General stress protein 26 (ydaG) in Bacillus subtilis

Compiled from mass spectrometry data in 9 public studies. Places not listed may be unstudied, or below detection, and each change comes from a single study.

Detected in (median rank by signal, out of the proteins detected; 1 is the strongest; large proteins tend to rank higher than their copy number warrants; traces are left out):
• spores and germinating cells [#61 of 1500 (1 study)]
• spores [#150 of 1500 (2 studies, 84 to 220)]
• pellicle biofilm [#610 of 2500 (1 study)]
• cultured cells [#700 of 1600 (5 studies, 440 to 910)]

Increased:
• 75 g/L surfactin (10 min) vs untreated [Bacillus subtilis strain 168 (KM0) cells grown in mineral salt medium]: 3.5-fold (n=3)
• 3% ethanol (60 min) vs untreated [Bacillus subtilis PY79 wild-type cells]: 3.2-fold (n=3)
• 3% ethanol (60 min) vs untreated, in stressosome deletion strain [Bacillus subtilis PY79 cells with clean deletion of rsbRA-rsbS and all other stressosome components]: quantified only in Deletion ethanol (n=3)
• 3% ethanol (60 min) vs untreated, in rsbRA/rsbS stop-codon strain [Bacillus subtilis PY79 cells with stop codons in rsbRA and rsbS and deletion of other stressosome components]: quantified only in Stop ethanol (n=3)
• 15 min at 54 °C vs before heat shock, wild type [Bacillus subtilis cultures grown in LB medium at 37 °C]: 8.5-fold (n=3)
• 30 min at 54 °C vs before heat shock, wild type [Bacillus subtilis cultures grown in LB medium at 37 °C]: 8-fold (n=3)
• 60 min at 54 °C vs before heat shock, wild type [Bacillus subtilis cultures grown in LB medium at 37 °C]: 5.4-fold (n=3)
• transition phase vs late exponential phase, wild type [Bacillus subtilis 168 cells grown in LB]: 3.5-fold (n=4)
• transition phase vs late exponential phase, ymcA deletion [Bacillus subtilis 168 cells grown in LB]: 12-fold (n=4)
• transition phase vs late exponential phase, (p)ppGpp0 mutant [Bacillus subtilis 168 cells grown in LB]: 15-fold (n=4)
• transition phase vs late exponential phase, (p)ppGpp0 ymcA double mutant [Bacillus subtilis 168 cells grown in LB]: 17-fold (n=4)

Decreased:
• stressosome component deletion vs wild type, untreated [Bacillus subtilis PY79 cells with clean deletion of rsbRA-rsbS and all other stressosome components vs Bacillus subtilis PY79 wild-type cells]: quantified only in WT untreated (n=3)
• rsbRA and rsbS stop codons with other stressosome component deletions vs wild type, untreated [Bacillus subtilis PY79 cells with stop codons in rsbRA and rsbS and deletion of other stressosome components vs Bacillus subtilis PY79 wild-type cells]: quantified only in WT untreated (n=3)
• ymcA deletion vs (p)ppGpp0 parent, late exponential phase [Bacillus subtilis 168 cells grown in LB]: 3.3-fold (n=4)
• 20 h vs 8 h of biofilm growth [pellicle biofilm of Bacillus subtilis NCIB 3610]: 1.7-fold (n=3)